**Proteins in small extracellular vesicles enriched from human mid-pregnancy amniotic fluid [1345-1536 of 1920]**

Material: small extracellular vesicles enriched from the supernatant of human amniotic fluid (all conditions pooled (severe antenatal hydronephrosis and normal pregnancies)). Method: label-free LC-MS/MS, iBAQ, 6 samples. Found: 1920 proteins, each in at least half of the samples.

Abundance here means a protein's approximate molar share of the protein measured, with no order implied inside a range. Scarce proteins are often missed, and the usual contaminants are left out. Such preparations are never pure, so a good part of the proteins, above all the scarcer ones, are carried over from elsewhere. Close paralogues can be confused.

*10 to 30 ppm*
{"Symbol": "ABCA13", "Description": "ATP-binding cassette sub-family A member 13"}
{"Symbol": "ADSL", "Description": "Adenylosuccinate lyase"}
{"Symbol": "AP1B1", "Description": "AP-1 complex subunit beta-1"}
{"Symbol": "AP2A2", "Description": "AP-2 complex subunit alpha-2"}
{"Symbol": "APMAP", "Description": "Adipocyte plasma membrane-associated protein"}
{"Symbol": "BAX", "Description": "Apoptosis regulator BAX"}
{"Symbol": "C1RL", "Description": "Complement C1r subcomponent-like protein"}
{"Symbol": "CANX", "Description": "Calnexin"}
{"Symbol": "CAT", "Description": "Catalase"}
{"Symbol": "CEMIP2", "Description": "Cell surface hyaluronidase CEMIP2"}
{"Symbol": "CFAP20", "Description": "Cilia- and flagella-associated protein 20"}
{"Symbol": "COL4A2", "Description": "Collagen alpha-2(IV) chain"}
{"Symbol": "CPA2", "Description": "Carboxypeptidase A2"}
{"Symbol": "CPNE2", "Description": "Copine-2"}
{"Symbol": "CSNK2A1/CSNK2A3", "Description": "Casein kinase II subunit alpha"}
{"Symbol": "CTTN", "Description": "Src substrate cortactin"}
{"Symbol": "CYB561", "Description": "Transmembrane ascorbate-dependent reductase CYB561"}
{"Symbol": "CYB5R2", "Description": "NADH-cytochrome b5 reductase 2"}
{"Symbol": "EIF1/EIF1B", "Description": "Eukaryotic translation initiation factor 1"}
{"Symbol": "EIF4A2", "Description": "Eukaryotic initiation factor 4A-II"}
{"Symbol": "EPPK1", "Description": "Epiplakin"}
{"Symbol": "EXTL2", "Description": "Exostosin-like 2"}
{"Symbol": "FASN", "Description": "Fatty acid synthase"}
{"Symbol": "GCHFR", "Description": "GTP cyclohydrolase 1 feedback regulatory protein"}
{"Symbol": "HSPD1", "Description": "60 kDa heat shock protein, mitochondrial"}
{"Symbol": "KIAA1549", "Description": "UPF0606 protein KIAA1549"}
{"Symbol": "LTF", "Description": "Lactotransferrin"}
{"Symbol": "LYVE1", "Description": "Lymphatic vessel endothelial hyaluronic acid receptor 1"}
{"Symbol": "MGAM", "Description": "Maltase-glucoamylase"}
{"Symbol": "MST1/MST1L", "Description": "Hepatocyte growth factor-like protein"}
{"Symbol": "MTHFD1", "Description": "C-1-tetrahydrofolate synthase, cytoplasmic"}
{"Symbol": "MUC12", "Description": "Mucin-12"}
{"Symbol": "MYL1/MYL3", "Description": "Myosin light chain 1/3, skeletal muscle isoform"}
{"Symbol": "NAGLU", "Description": "Alpha-N-acetylglucosaminidase"}
{"Symbol": "NAPG", "Description": "Gamma-soluble NSF attachment protein"}
{"Symbol": "NT5C2", "Description": "Cytosolic purine 5'-nucleotidase"}
{"Symbol": "OAT", "Description": "Ornithine aminotransferase, mitochondrial"}
{"Symbol": "PDLIM5", "Description": "PDZ and LIM domain protein 5"}
{"Symbol": "PELI2", "Description": "E3 ubiquitin-protein ligase pellino homolog 2"}
{"Symbol": "PLIN3", "Description": "Perilipin-3"}
{"Symbol": "PMVK", "Description": "Phosphomevalonate kinase"}
{"Symbol": "PSAT1", "Description": "Phosphoserine aminotransferase"}
{"Symbol": "PSMA2", "Description": "Proteasome subunit alpha type-2"}
{"Symbol": "PSMA4", "Description": "Proteasome subunit alpha type-4"}
{"Symbol": "PSMB2", "Description": "Proteasome subunit beta type-2"}
{"Symbol": "PTPN13", "Description": "Tyrosine-protein phosphatase non-receptor type 13"}
{"Symbol": "RAD23B", "Description": "UV excision repair protein RAD23 homolog B"}
{"Symbol": "RHPN2/RHPN2P1", "Description": "Rhophilin-2"}
{"Symbol": "RPL13", "Description": "Large ribosomal subunit protein eL13"}
{"Symbol": "SARS1", "Description": "Serine--tRNA ligase, cytoplasmic"}
{"Symbol": "SBDS", "Description": "Ribosome maturation protein SBDS"}
{"Symbol": "SFRP1", "Description": "Secreted frizzled-related protein 1"}
{"Symbol": "SH3GLB2", "Description": "Endophilin-B2"}
{"Symbol": "SLC12A1", "Description": "Solute carrier family 12 member 1"}
{"Symbol": "SLC44A1", "Description": "Choline transporter-like protein 1"}
{"Symbol": "SPG21", "Description": "Maspardin"}
{"Symbol": "STK25", "Description": "Serine/threonine-protein kinase 25"}
{"Symbol": "SYTL1", "Description": "Synaptotagmin-like protein 1"}
{"Symbol": "TAOK3", "Description": "Serine/threonine-protein kinase TAO3"}
{"Symbol": "TREH", "Description": "Trehalase"}
{"Symbol": "TUBA1C", "Description": "Tubulin alpha-1C chain"}
{"Symbol": "TWF1", "Description": "Twinfilin-1"}
{"Symbol": "ULK3", "Description": "Serine/threonine-protein kinase ULK3"}
{"Symbol": "ZNF578/ZNF679/ZNF732/…", "Description": "Zinc finger protein 578"}

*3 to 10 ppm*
{"Gene": "ABCA3", "Description": "Phospholipid-transporting ATPase ABCA3"}
{"Gene": "ACAT2", "Description": "Acetyl-CoA acetyltransferase, cytosolic"}
{"Gene": "ACTL6A", "Description": "Actin-like protein 6A"}
{"Gene": "ADGRL2", "Description": "Adhesion G protein-coupled receptor L2"}
{"Gene": "ADK", "Description": "Adenosine kinase"}
{"Gene": "AGR3", "Description": "Anterior gradient protein 3"}
{"Gene": "ALPP/ALPG", "Description": "Alkaline phosphatase, placental type"}
{"Gene": "ANGPTL2", "Description": "Angiopoietin-related protein 2"}
{"Gene": "ARMT1", "Description": "Damage-control phosphatase ARMT1"}
{"Gene": "ATP6V1H", "Description": "V-type proton ATPase subunit H"}
{"Gene": "B3GAT3", "Description": "Galactosylgalactosylxylosylprotein 3-beta-glucuronosyltransferase 3"}
{"Gene": "B4GALT4", "Description": "Beta-1,4-galactosyltransferase 4"}
{"Gene": "BOLA2", "Description": "BolA-like protein 2"}
{"Gene": "C11orf54", "Description": "Ester hydrolase C11orf54"}
{"Gene": "CC2D1A", "Description": "Coiled-coil and C2 domain-containing protein 1A"}
{"Gene": "CCDC69", "Description": "Coiled-coil domain-containing protein 69"}
{"Gene": "CCNY", "Description": "Cyclin-Y"}
{"Gene": "CD163", "Description": "Scavenger receptor cysteine-rich type 1 protein M130"}
{"Gene": "CLEC3B", "Description": "Tetranectin"}
{"Gene": "CLN5", "Description": "Bis(monoacylglycero)phosphate synthase CLN5"}
{"Gene": "CMBL", "Description": "Carboxymethylenebutenolidase homolog"}
{"Gene": "CNN3", "Description": "Calponin-3"}
{"Gene": "COASY", "Description": "Bifunctional coenzyme A synthase"}
{"Gene": "COL5A2", "Description": "Collagen alpha-2(V) chain"}
{"Gene": "COL6A2", "Description": "Collagen alpha-2(VI) chain"}
{"Gene": "CPD", "Description": "Carboxypeptidase D"}
{"Gene": "CS", "Description": "Citrate synthase, mitochondrial"}
{"Gene": "CTSF", "Description": "Cathepsin F"}
{"Gene": "CTSZ", "Description": "Cathepsin Z"}
{"Gene": "DBNL", "Description": "Drebrin-like protein"}
{"Gene": "DNAJA2", "Description": "DnaJ homolog subfamily A member 2"}
{"Gene": "DNAJB1", "Description": "DnaJ homolog subfamily B member 1"}
{"Gene": "DNAJC3", "Description": "DnaJ homolog subfamily C member 3"}
{"Gene": "DOP1B", "Description": "Protein DOP1B"}
{"Gene": "ECHDC1", "Description": "Ethylmalonyl-CoA decarboxylase"}
{"Gene": "EIF2S3/EIF2S3B", "Description": "Eukaryotic translation initiation factor 2 subunit 3"}
{"Gene": "EIF4E", "Description": "Eukaryotic translation initiation factor 4E"}
{"Gene": "ERICH5", "Description": "Glutamate-rich protein 5"}
{"Gene": "ETF1", "Description": "Eukaryotic peptide chain release factor subunit 1"}
{"Gene": "F12", "Description": "Coagulation factor XII"}
{"Gene": "FAT4", "Description": "Protocadherin Fat 4"}
{"Gene": "FDPS", "Description": "Farnesyl pyrophosphate synthase"}
{"Gene": "FUCA1", "Description": "Tissue alpha-L-fucosidase"}
{"Gene": "FUT3/FUT5", "Description": "3-galactosyl-N-acetylglucosaminide 4-alpha-L-fucosyltransferase FUT3"}
{"Gene": "FZD2", "Description": "Frizzled-2"}
{"Gene": "GET3", "Description": "ATPase GET3"}
{"Gene": "GLUD1/GLUD2", "Description": "Glutamate dehydrogenase 1, mitochondrial"}
{"Gene": "GNS", "Description": "N-acetylglucosamine-6-sulfatase"}
{"Gene": "GRTP1", "Description": "Growth hormone-regulated TBC protein 1"}
{"Gene": "HAGH", "Description": "Hydroxyacylglutathione hydrolase, mitochondrial"}
{"Gene": "HNRNPA2B1", "Description": "Heterogeneous nuclear ribonucleoproteins A2/B1"}
{"Gene": "HNRNPD", "Description": "Heterogeneous nuclear ribonucleoprotein D0"}
{"Gene": "HNRNPK", "Description": "Heterogeneous nuclear ribonucleoprotein K"}
{"Gene": "HNRNPU", "Description": "Heterogeneous nuclear ribonucleoprotein U"}
{"Gene": "HSPA13", "Description": "Heat shock 70 kDa protein 13"}
{"Gene": "HSPA4", "Description": "Heat shock 70 kDa protein 4"}
{"Gene": "IFT46", "Description": "Intraflagellar transport protein 46 homolog"}
{"Gene": "IGFBP5", "Description": "Insulin-like growth factor-binding protein 5"}
{"Gene": "IL1RL1", "Description": "Interleukin-1 receptor-like 1"}
{"Gene": "IL36RN", "Description": "Interleukin-36 receptor antagonist protein"}
{"Gene": "IMPDH2", "Description": "Inosine-5'-monophosphate dehydrogenase 2"}
{"Gene": "KIF5B", "Description": "Kinesin-1 heavy chain"}
{"Gene": "LAMC3", "Description": "Laminin subunit gamma-3"}
{"Gene": "LCK", "Description": "Tyrosine-protein kinase Lck"}
{"Gene": "LYPLAL1", "Description": "Lysophospholipase-like protein 1"}
{"Gene": "MCTS1", "Description": "Malignant T-cell-amplified sequence 1"}
{"Gene": "MGRN1", "Description": "E3 ubiquitin-protein ligase MGRN1"}
{"Gene": "MMP2", "Description": "72 kDa type IV collagenase"}
{"Gene": "MYO1E", "Description": "Unconventional myosin-Ie"}
{"Gene": "NECTIN2", "Description": "Nectin-2"}
{"Gene": "NEDD4L", "Description": "E3 ubiquitin-protein ligase NEDD4-like"}
{"Gene": "NOS2", "Description": "Nitric oxide synthase, inducible"}
{"Gene": "PAG1", "Description": "Phosphoprotein associated with glycosphingolipid-enriched microdomains 1"}
{"Gene": "PAK4", "Description": "Serine/threonine-protein kinase PAK 4"}
{"Gene": "PATJ", "Description": "InaD-like protein"}
{"Gene": "PEA15", "Description": "Astrocytic phosphoprotein PEA-15"}
{"Gene": "PFKP", "Description": "ATP-dependent 6-phosphofructokinase, platelet type"}
{"Gene": "PGRMC1", "Description": "Membrane-associated progesterone receptor component 1"}
{"Gene": "PI16", "Description": "Peptidase inhibitor 16"}
{"Gene": "PKN2", "Description": "Serine/threonine-protein kinase N2"}
{"Gene": "PLS1", "Description": "Plastin-1"}
{"Gene": "PPCS", "Description": "Phosphopantothenate--cysteine ligase"}
{"Gene": "PPME1", "Description": "Protein phosphatase methylesterase 1"}
{"Gene": "PPP1CA", "Description": "Serine/threonine-protein phosphatase PP1-alpha catalytic subunit"}
{"Gene": "PPP1R7", "Description": "Protein phosphatase 1 regulatory subunit 7"}
{"Gene": "PSG4", "Description": "Pregnancy-specific beta-1-glycoprotein 4"}
{"Gene": "PSMD11", "Description": "26S proteasome non-ATPase regulatory subunit 11"}
{"Gene": "PSMD13", "Description": "26S proteasome non-ATPase regulatory subunit 13"}
{"Gene": "PTPA", "Description": "Serine/threonine-protein phosphatase 2A activator"}
{"Gene": "RAB11FIP1", "Description": "Rab11 family-interacting protein 1"}
{"Gene": "RAB20", "Description": "Ras-related protein Rab-20"}
{"Gene": "RAB29", "Description": "Ras-related protein Rab-7L1"}
{"Gene": "RACGAP1", "Description": "Rac GTPase-activating protein 1"}
{"Gene": "RBP4", "Description": "Retinol-binding protein 4"}
{"Gene": "RNF128", "Description": "E3 ubiquitin-protein ligase RNF128"}
{"Gene": "RPL18A", "Description": "Large ribosomal subunit protein eL20"}
{"Gene": "RPL24", "Description": "Large ribosomal subunit protein eL24"}
{"Gene": "RPL35A", "Description": "Large ribosomal subunit protein eL33"}
{"Gene": "RPL8", "Description": "Large ribosomal subunit protein uL2"}
{"Gene": "RPS12", "Description": "Small ribosomal subunit protein eS12"}
{"Gene": "RPS19", "Description": "Small ribosomal subunit protein eS19"}
{"Gene": "RSU1", "Description": "Ras suppressor protein 1"}
{"Gene": "SEMA3B", "Description": "Semaphorin-3B"}
{"Gene": "SERPINB9", "Description": "Serpin B9"}
{"Gene": "SH2D4A", "Description": "SH2 domain-containing protein 4A"}
{"Gene": "SHISA4", "Description": "Protein shisa-4"}
{"Gene": "SLC5A2", "Description": "Sodium/glucose cotransporter 2"}
{"Gene": "SLC9A3", "Description": "Sodium/hydrogen exchanger 3"}
{"Gene": "SMO", "Description": "Protein smoothened"}
{"Gene": "SNX3", "Description": "Sorting nexin-3"}
{"Gene": "SPTAN1", "Description": "Spectrin alpha chain, non-erythrocytic 1"}
{"Gene": "STRAP", "Description": "Serine-threonine kinase receptor-associated protein"}
{"Gene": "STXBP3", "Description": "Syntaxin-binding protein 3"}
{"Gene": "THBD", "Description": "Thrombomodulin"}
{"Gene": "TK2", "Description": "Thymidine kinase 2, mitochondrial"}
{"Gene": "TMED2", "Description": "Transmembrane emp24 domain-containing protein 2"}
{"Gene": "TMEM63A", "Description": "Mechanosensitive cation channel TMEM63A"}
{"Gene": "TP53I3", "Description": "Quinone oxidoreductase PIG3"}
{"Gene": "TSC22D1", "Description": "TSC22 domain family protein 1"}
{"Gene": "TTLL12", "Description": "Tubulin--tyrosine ligase-like protein 12"}
{"Gene": "TXNIP", "Description": "Thioredoxin-interacting protein"}
{"Gene": "UBE2L3", "Description": "Ubiquitin-conjugating enzyme E2 L3"}
{"Gene": "USP14", "Description": "Ubiquitin carboxyl-terminal hydrolase 14"}
{"Gene": "USP5", "Description": "Ubiquitin carboxyl-terminal hydrolase 5"}
{"Gene": "VWA1", "Description": "von Willebrand factor A domain-containing protein 1"}
{"Gene": "XPNPEP1", "Description": "Xaa-Pro aminopeptidase 1"}
{"Gene": "ZC3HAV1", "Description": "Zinc finger CCCH-type antiviral protein 1"}
{"Gene": "ZDHHC1", "Description": "Palmitoyltransferase ZDHHC1"}